Vitis vinifera VIT_19s0085g00260 – Sulfurtransferase

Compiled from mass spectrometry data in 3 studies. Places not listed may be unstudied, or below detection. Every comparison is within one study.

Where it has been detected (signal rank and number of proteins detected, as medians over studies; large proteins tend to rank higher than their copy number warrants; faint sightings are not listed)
leaf petiole (Vitis vinifera with Grapevine red blotch virus) — #640 of 4000 (1 study)
leaf petiole — #650 of 3900 (1 study)
leaf (Vitis vinifera with Grapevine red blotch virus) — #670 of 3000 (1 study)
leaf — #670 of 2900 (1 study)
berry skin — #490 of 1000 (1 study)
berry skin (Vitis vinifera with Vitis berlandieri with Vitis riparia) — #500 of 1000 (1 study)
berry skin (Vitis vinifera with Vitis labrusca) — #520 of 820 (1 study)
berry mesocarp — #710 of 1400 (1 study)
young leaf (Vitis vinifera with Grapevine red blotch virus) — #950 of 2400 (1 study)
young leaf — #960 of 2400 (1 study)